Chloride anion exchanger (Slc26a3) in Mus musculus

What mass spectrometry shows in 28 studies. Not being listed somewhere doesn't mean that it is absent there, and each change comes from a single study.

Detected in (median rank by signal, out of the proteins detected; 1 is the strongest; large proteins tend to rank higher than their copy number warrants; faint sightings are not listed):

* colon epithelium (Mus musculus with Citrobacter rodentium): no. 510 of 6300 (1 study)
* feces: no. 320 of 990 (1 study)
* feces (microbial community with Mus musculus): no. 290 of 720 (2 studies, 230 to 360)
* colon epithelial cells: no. 930 of 5800 (4 studies, 620 to 1800)
* distal colon: no. 970 of 6000 (1 study)
* intestinal epithelial cells: no. 1300 of 7300 (1 study)
* large intestine: no. 1600 of 7300 (1 study)
* colonic mucus: no. 860 of 1500 (1 study)
* colon: no. 2000 of 7500 (5 studies, 1300 to 4600)
* cecum: no. 1700 of 4200 (1 study)
* intestinal crypts: no. 1800 of 3800 (2 studies, 1400 to 2200)
* jejunum: no. 3100 of 7600 (2 studies, 2800 to 3500)
* proximal colon: no. 2800 of 5900 (1 study)
* small intestine epithelium: no. 2600 of 4200 (2 studies, 2100 to 3100)
* ileum: no. 3200 of 6100 (1 study)
* colon (Mus musculus with Citrobacter rodentium): no. 2800 of 4700 (1 study)
* intestine: no. 4100 of 8000 (1 study)

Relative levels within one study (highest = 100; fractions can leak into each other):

* large intestine 100, small intestine 34

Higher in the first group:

* differentiated enterocyte-like state (Wnt inhibition with IWP-2) vs crypt-like state (Wnt stimulation with CHIR99021) — mini-gut organoids grown from mouse Lgr5+ intestinal stem cells in Matrigel — quantified only in differentiated (n=3)
* differentiated (Wnt inhibition, IWP-2) vs crypt-like (Wnt stimulation, CHIR99021) — mini-gut organoids grown in Matrigel from mouse Lgr5+ intestinal stem cells — quantified only in Differentiated (n=3)

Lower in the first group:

* wild-type C. rodentium-attached cells (6 dpi) vs uninfected — EpCAM+ colonic epithelial cells sorted from distal colon of C57BL/6 mice — 5.2× (n=3)
* CRM12 C. rodentium-attached cells (6 dpi) vs uninfected — EpCAM+ colonic epithelial cells sorted from distal colon of C57BL/6 mice — 3.3× (n=3)
* wild-type Citrobacter rodentium infection vs uninfected — intestinal epithelial cells isolated from the colon of mice — 2.5× (n=2)